**wu:fa20b03 Uncharacterized protein KIAA1143 homolog in Danio rerio**

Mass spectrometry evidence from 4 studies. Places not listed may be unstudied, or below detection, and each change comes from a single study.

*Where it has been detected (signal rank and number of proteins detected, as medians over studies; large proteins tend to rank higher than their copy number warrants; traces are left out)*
  eye [#1600 of 2700 (1 study)]
  embryo [#2400 of 3800 (1 study)]
  larval trunk [#3600 of 5700 (1 study)]
  larva [#4000 of 6000 (1 study)]